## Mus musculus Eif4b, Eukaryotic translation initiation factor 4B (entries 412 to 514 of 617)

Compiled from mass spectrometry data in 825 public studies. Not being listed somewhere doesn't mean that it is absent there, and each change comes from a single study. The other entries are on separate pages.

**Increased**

- anti-IgM (40 h) vs naive — B cells purified from lymph nodes of adult C57BL/6 mice — 2-fold (n=3)
- anti-IgM + anti-CD40 (40 h) vs naive — B cells purified from lymph nodes of adult C57BL/6 mice — 2-fold (n=3)
- anti-IgM + anti-CD40 + IL-4 (40 h) vs naive — B cells purified from lymph nodes of adult C57BL/6 mice — 2-fold (n=3)
- anti-IgM + IL-4 (40 h) vs naive — B cells purified from lymph nodes of adult C57BL/6 mice — 1.9-fold (n=3)
- blastocyst vs full-grown oocyte — blastocysts from C57BL/6J female x PWK/PhJ male mice, cultured in vitro from 8-cell embryos vs full-grown oocytes of C57BL/6J female mice — 2-fold (n=2)
- 24 h anti-CD3/CD28 activation vs resting, wild type — naive CD4 T cells sorted from lymph nodes of mice — 3.6-fold (n=3)
- CD3/CD28 stimulation for 48 h vs not stimulated, Foxk1 knockout — CD8+ T cells from wild-type mice — 2-fold (n=4)
- neonatal vs normal-hearing adult — cochleae of male BALB/c mice vs cochleae of adult male BALB/c mice — 2.3-fold (n=3)
- EGF + bFGF vs bFGF alone (10-day culture) — astrocytes cultured from postnatal cerebral cortex of C57BL/6J mice — 1.5-fold (n=4)
- wild-type LSD1 rescue vs Lsd1 knockout — mouse CCE embryonic stem cells — 1.3-fold (n=4)
- medium from Atg7 knockout adipocytes vs medium from wild type adipocytes, both on high-fat diet — medium conditioned for 24 h by gonadal white adipose tissue adipocytes from high-fat-diet-fed mice — 1.5-fold (n=4)
- LPS (6 h) vs untreated — immortalized mouse macrophages (wild type) — 1.6-fold (n=3)
- MYC-driven hepatocellular carcinoma (MYC on) vs normal liver (MYC off) — liver of LAP-tTA/tetO-MYC mice — 2.3-fold (n=9)
- hepatocyte Tsc1 knockout with RagA GTP vs wild type — livers of adult female mice after 24 h fasting — 1.4-fold (n=4)
- 4F mini-oocytes (day 21) vs in vivo fully grown oocytes — oocyte-like cells (mini-oocytes) induced in culture from mouse embryonic stem cells vs fully grown oocytes collected from ovaries of mice — 2.5-fold (n=3)
- 8F mini-oocytes (day 21) vs in vivo fully grown oocytes — oocyte-like cells (mini-oocytes) induced in culture from mouse embryonic stem cells vs fully grown oocytes collected from ovaries of mice — 1.9-fold (n=3)
- monocytic MDSC vs TAM — purified monocytic myeloid-derived suppressor cells differentiated ex vivo from bone marrow of C57BL/6 mice vs ex vivo differentiated bone marrow-derived myeloid cells of C57BL/6 mice cultured in B16F0-MCSF conditioned medium — 1.9-fold (n=3)
- 24 h activation with anti-CD3/CD28 vs resting, young mice — naive CD4+ T cells purified from spleens of mice — 2-fold (n=3)

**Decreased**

- quizartinib (24 h) vs untreated — mouse Ba/F3 cells expressing FLT3-ITD with the insertion in the juxtamembrane domain — 1.6-fold (n=4)
- wild-type C. rodentium-attached cells (6 dpi) vs uninfected — EpCAM+ colonic epithelial cells sorted from distal colon of C57BL/6 mice — 1.6-fold (n=3)
- CRM12 C. rodentium-attached cells (6 dpi) vs uninfected — EpCAM+ colonic epithelial cells sorted from distal colon of C57BL/6 mice — 1.8-fold (n=3)
- CYLD-deficient vs wild-type, day 3 of reprogramming — mouse embryonic fibroblasts and early iPSC colonies during reprogramming with Yamanaka factors — 2.3-fold (n=3)
- CYLD-deficient vs wild-type, day 4 of reprogramming — mouse embryonic fibroblasts and early iPSC colonies during reprogramming with Yamanaka factors — 2.6-fold (n=3)
- 2i + LIF medium vs serum + LIF medium — chromatin purified by SPACE from 46C mouse embryonic stem cells — 1.8-fold (n=2)
- day 4 neutrophils vs day 0 progenitors, control cells — neutrophils differentiated from mouse Hoxb8 cells for 4 days vs mouse Hoxb8 cell-derived progenitors, before differentiation — 1.9-fold (n=3)
- DEN-induced tumor vs saline-treated liver — mitochondria isolated from liver of adult C3H/HeJ mice — 1.9-fold (n=8)
- 24 h 2D culture of primary hepatocytes vs whole liver — primary hepatocytes isolated from liver of adult male C57BL/6NTac mice and 2D-cultured vs liver of adult male C57BL/6NTac mice — 2.8-fold (n=8)
- DMXAA (4 h) vs DMSO — serum-free conditioned medium of mouse RAW264.7 macrophage cells — 5-fold (n=3)
- IFN-γ activation vs resting — phagosomes isolated from RAW264.7 mouse macrophages — 2.8-fold (n=3)

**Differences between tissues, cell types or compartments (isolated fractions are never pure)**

- MoVes vs large EVs — extracellular vesicles from mouse 4T1 breast cancer cells — 4-fold lower (n=3)
- isolated brain endothelial cells vs full brain tissue — Mus musculus — 2-fold lower (n=4)
- GFP-positive interneurons vs GFP-negative cells, both sham — Mus musculus — 1.8-fold higher (n=6)
- RFP-positive vs reporter-negative cells — FACS-sorted cells from mouse embryonic stem cell-derived gastruloids — 1.6-fold lower (n=3)
- kidney vs liver, ZT10 — Mus musculus nuclear extract — 1.8-fold lower (n=3)
- liver vs brain — Mus musculus — 1.5-fold higher (n=2)
- lung vs kidney — Mus musculus — quantified only in lung (n=3)
- lung vs liver, ZT7 — Mus musculus nuclear extract — 2.1-fold lower (n=3)
- nucleus vs whole cell input — mouse neural stem cells — 4.6-fold lower (n=4)
- nucleus vs cytosol — mouse neural stem cells — 7.9-fold lower (n=4)
- epithelial cell-enriched fraction vs whole jejunum tissue — Mus musculus — 1.8-fold lower (n=9)
- exosomes vs parental cell lysate — Mus musculus T-cell blasts — 2.6-fold higher (n=3)
- thymus vs spleen — Mus musculus — 1.7-fold higher (n=3)

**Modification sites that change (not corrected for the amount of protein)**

- S131 phosphorylation (Q8BGD9): HBSS starvation (1 h) vs fed DMEM, in ULK1-re-expressing cells — ULK1/ULK2 double knockout mouse embryonic fibroblasts — 1.6-fold lower (n=5)
- S131 phosphorylation (Q8BGD9): 32 °C vs 37 °C, both in 350 mOsm/l medium — quiescent primary lung fibroblasts from mice, grown to confluence in culture — 1.7-fold lower (n=2)
- S16 phosphorylation (Q8BGD9): HBSS starvation (1 h) vs fed DMEM, in ULK1-re-expressing cells — ULK1/ULK2 double knockout mouse embryonic fibroblasts — 1.8-fold lower (n=5)
- S16 phosphorylation (Q8BGD9): 5 min of epiblast-like cell induction vs untreated — mouse embryonic stem cells (E14TG2a) differentiated towards epiblast-like cells — 8.7-fold higher (n=4)
- S16 phosphorylation (Q8BGD9): 30 min of epiblast-like cell induction vs untreated — mouse embryonic stem cells (E14TG2a) differentiated towards epiblast-like cells — 8.5-fold higher (n=4)
- S16 phosphorylation (Q8BGD9): 1 h of epiblast-like cell induction vs untreated — mouse embryonic stem cells (E14TG2a) differentiated towards epiblast-like cells — 4.7-fold higher (n=4)
- S183 phosphorylation (Q8BGD9): chronic insulin vs untreated, both insulin-stimulated — mouse 3T3-L1 adipocytes differentiated in culture — 2-fold higher (n=4)
- S183 phosphorylation (Q8BGD9): TNF vs untreated, both insulin-stimulated — mouse 3T3-L1 adipocytes differentiated in culture — 1.5-fold higher (n=4)
- S183 phosphorylation (Q8BGD9): antimycin A vs untreated, both insulin-stimulated — mouse 3T3-L1 adipocytes differentiated in culture — 1.7-fold higher (n=4)
- S192 phosphorylation (Q8BGD9): day 3 vs day 1 after plating, wild-type Erk1 — mouse NIH3T3 cell clones stably expressing human Erk1 — 4-fold lower (n=3)
- S207 phosphorylation (Q8BGD9): dexamethasone vs untreated, both insulin-stimulated — mouse 3T3-L1 adipocytes differentiated in culture — 3.1-fold higher (n=4)
- S207 phosphorylation (Q8BGD9): 32 °C vs 37 °C, both in 350 mOsm/l medium — quiescent primary lung fibroblasts from mice, grown to confluence in culture — 1.6-fold lower (n=2)
- S207 phosphorylation (Q8BGD9): Fgfr2 lacking exon 18 overexpression vs GFP — mouse NMuMG mammary epithelial cells stably expressing the indicated construct — 3.5-fold higher (n=4)
- S207 phosphorylation (Q8BGD9): Fgfr2 lacking exon 18 vs full-length Fgfr2 — mouse NMuMG mammary epithelial cells stably expressing the indicated construct — 1.7-fold higher (n=4)
- S207 phosphorylation (Q8BGD9): Fgfr2 lacking exon 18 fused to Bicc1 vs full-length Fgfr2 fused to Bicc1 — mouse NMuMG mammary epithelial cells stably expressing the indicated construct — 1.9-fold higher (n=3)
- S219 phosphorylation (Q8BGD9): insulin stimulation vs no insulin, both untreated — 3T3-L1 adipocytes differentiated in culture from fibroblasts — 2.2-fold higher (n=4)
- S219 phosphorylation (Q8BGD9): quizartinib (24 h) vs untreated — mouse Ba/F3 cells expressing FLT3-ITD with the insertion in the juxtamembrane domain — 1.6-fold lower (n=4)
- S219 phosphorylation (Q8BGD9): high KCl (56 mM, 5 min) vs low KCl (5.6 mM, 5 min) — cultured hippocampal neurons from mouse embryos (DIV21) — 3-fold higher (n=4)
- S219 phosphorylation (Q8BGD9): pilocarpine-induced status epilepticus vs mock treatment, both 4 h after, diazepam given to both — hippocampus of adult male C57BL/6N mice — 1.5-fold lower (n=4)
- S219 phosphorylation (Q8BGD9): 32 °C vs 37 °C, both in 350 mOsm/l medium — quiescent primary lung fibroblasts from mice, grown to confluence in culture — 1.7-fold lower (n=2)
- S230 phosphorylation (Q8BGD9): TrkC D240A;D242A knock-in vs wild type — hippocampus of 4-week-old mice — 1.5-fold higher (n=4)
- S230 phosphorylation (Q8BGD9): Fgfr2 lacking exon 18 overexpression vs GFP — mouse NMuMG mammary epithelial cells stably expressing the indicated construct — 4.4-fold higher (n=4)
- S230 phosphorylation (Q8BGD9): Fgfr2 lacking exon 18 vs full-length Fgfr2 — mouse NMuMG mammary epithelial cells stably expressing the indicated construct — 3.5-fold higher (n=4)
- S230 phosphorylation (Q8BGD9): Fgfr2 lacking exon 18 fused to Bicc1 vs full-length Fgfr2 fused to Bicc1 — mouse NMuMG mammary epithelial cells stably expressing the indicated construct — 2.1-fold higher (n=3)
- S283 phosphorylation (Q8BGD9): TrkC D240A;D242A knock-in vs wild type — cortex of 4-6 week-old mice — 1.4-fold higher (n=4)
- S283 phosphorylation (Q8BGD9): 32 °C vs 37 °C, both in 350 mOsm/l medium — quiescent primary lung fibroblasts from mice, grown to confluence in culture — 3.3-fold lower (n=2)
- S283 phosphorylation (Q8BGD9): day 3 vs day 1 after plating, Erk1 R84H — mouse NIH3T3 cell clones stably expressing human Erk1 — 6.4-fold lower (n=3)
- S283 phosphorylation (Q8BGD9): BVD-523 vs no inhibitor, Erk1 R84S, day 3 — mouse NIH3T3 cell clones stably expressing human Erk1 — 3.6-fold lower (n=3)
- S283 phosphorylation (Q8BGD9): Fgfr2 lacking exon 18 vs full-length Fgfr2 — mouse NMuMG mammary epithelial cells stably expressing the indicated construct — 1.5-fold higher (n=4)
- S312 phosphorylation (Q8BGD9): 450 mOsm/l medium vs 350 mOsm/l control, both at 37 °C — quiescent primary lung fibroblasts from mice, grown to confluence in culture — 1.4-fold lower (n=2)
- S312 phosphorylation (Q8BGD9): 32 °C vs 37 °C, both in 350 mOsm/l medium — quiescent primary lung fibroblasts from mice, grown to confluence in culture — 2.2-fold lower (n=2)
- S359 phosphorylation (Q8BGD9): JAK2 V617F vs wild-type JAK2, both untreated — mouse Ba/F3 pro-B cells expressing JAK2 — quantified only in WT untreated (n=4)
- S359 phosphorylation (Q8BGD9): EPO vs untreated, wild-type JAK2 — mouse Ba/F3 pro-B cells expressing JAK2 — quantified only in WT untreated (n=4)
- S406 phosphorylation (Q8BGD9): BCNU and auranofin (2 h) vs untreated, both without insulin — 3T3-L1 adipocytes differentiated in culture from fibroblasts — 1.6-fold higher (n=4)
- S406 phosphorylation (Q8BGD9): insulin stimulation vs no insulin, both untreated — 3T3-L1 adipocytes differentiated in culture from fibroblasts — 1.8-fold higher (n=4)
- S406 phosphorylation (Q8BGD9): dexamethasone vs untreated, both insulin-stimulated — mouse 3T3-L1 adipocytes differentiated in culture — 1.6-fold higher (n=4)
- S406 phosphorylation (Q8BGD9): dexamethasone vs untreated, both unstimulated — mouse 3T3-L1 adipocytes differentiated in culture — 2.3-fold higher (n=4)
- S406 phosphorylation (Q8BGD9): EPO vs untreated, wild-type JAK2 — mouse Ba/F3 pro-B cells expressing JAK2 — 2.9-fold higher (n=4)
- S406 phosphorylation (Q8BGD9): ruxolitinib and EPO vs EPO alone, wild-type JAK2 — mouse Ba/F3 pro-B cells expressing JAK2 — 2-fold lower (n=4)
- S406 phosphorylation (Q8BGD9): Ybx1 shRNA knockdown vs non-targeting shRNA — mouse Ba/F3 pro-B cells expressing JAK2 V617F — 3.3-fold lower (n=4)
- S406 phosphorylation (Q8BGD9): high KCl (56 mM, 5 min) vs low KCl (5.6 mM, 5 min) — cultured hippocampal neurons from mouse embryos (DIV21) — 1.3-fold lower (n=4)
- S406 phosphorylation (Q8BGD9): 32 °C vs 37 °C, both in 350 mOsm/l medium — quiescent primary lung fibroblasts from mice, grown to confluence in culture — 1.6-fold lower (n=2)
- S406 phosphorylation (Q8BGD9): day 3 vs day 1 after plating, Erk1 R84H — mouse NIH3T3 cell clones stably expressing human Erk1 — 2.7-fold lower (n=3)
- S406 phosphorylation (Q8BGD9): Fgfr2 lacking exon 18 vs full-length Fgfr2 — mouse NMuMG mammary epithelial cells stably expressing the indicated construct — 1.6-fold higher (n=4)
- S409 phosphorylation (Q8BGD9): insulin stimulation vs no insulin, both untreated — 3T3-L1 adipocytes differentiated in culture from fibroblasts — 2.4-fold higher (n=4)
- S409 phosphorylation (Q8BGD9): dexamethasone vs untreated, both insulin-stimulated — mouse 3T3-L1 adipocytes differentiated in culture — 1.6-fold higher (n=4)
- S409 phosphorylation (Q8BGD9): dexamethasone vs untreated, both unstimulated — mouse 3T3-L1 adipocytes differentiated in culture — 2.3-fold higher (n=4)
- S409 phosphorylation (Q8BGD9): TrkC D240A;D242A knock-in vs wild type — cortex of 4-6 week-old mice — 1.3-fold lower (n=4)
- S409 phosphorylation (Q8BGD9): long-acting glucagon analogue vs vehicle, chow diet — liver of mice — 1.7-fold higher (n=4)
- S409 phosphorylation (Q8BGD9): 32 °C vs 37 °C, both in 350 mOsm/l medium — quiescent primary lung fibroblasts from mice, grown to confluence in culture — 1.5-fold lower (n=2)
- S418 phosphorylation (Q8BGD9): insulin (100 nM, 10 min) vs no insulin, in control cells — mouse 3T3-L1 adipocytes differentiated in culture — 5.3-fold higher (n=6)
- S418 phosphorylation (Q8BGD9): HBSS starvation (1 h) vs fed DMEM, in ULK1-re-expressing cells — ULK1/ULK2 double knockout mouse embryonic fibroblasts — 1.9-fold lower (n=5)
- S422 phosphorylation (Q8BGD9): insulin stimulation vs no insulin, both untreated — 3T3-L1 adipocytes differentiated in culture from fibroblasts — 8.3-fold higher (n=4)
- S422 phosphorylation (Q8BGD9): insulin (100 nM, 10 min) vs no insulin, in control cells — mouse 3T3-L1 adipocytes differentiated in culture — 6.2-fold higher (n=6)
- S422 phosphorylation (Q8BGD9): JAK2 V617F vs wild-type JAK2, both untreated — mouse Ba/F3 pro-B cells expressing JAK2 — 3.3-fold higher (n=4)
- S422 phosphorylation (Q8BGD9): EPO vs untreated, wild-type JAK2 — mouse Ba/F3 pro-B cells expressing JAK2 — 4.4-fold higher (n=4)
- S422 phosphorylation (Q8BGD9): ruxolitinib and EPO vs EPO alone, wild-type JAK2 — mouse Ba/F3 pro-B cells expressing JAK2 — 5.7-fold lower (n=4)
- S422 phosphorylation (Q8BGD9): quizartinib (24 h) vs untreated — mouse Ba/F3 cells expressing FLT3-ITD with the insertion in the juxtamembrane domain — 4.2-fold lower (n=4)
- S422 phosphorylation (Q8BGD9): HBSS starvation (1 h) vs fed DMEM, in ULK1-re-expressing cells — ULK1/ULK2 double knockout mouse embryonic fibroblasts — 2.4-fold lower (n=5)
- S422 phosphorylation (Q8BGD9): 5 min of epiblast-like cell induction vs untreated — mouse embryonic stem cells (E14TG2a) differentiated towards epiblast-like cells — 3.1-fold higher (n=4)
- S422 phosphorylation (Q8BGD9): 30 min of epiblast-like cell induction vs untreated — mouse embryonic stem cells (E14TG2a) differentiated towards epiblast-like cells — 3.9-fold higher (n=4)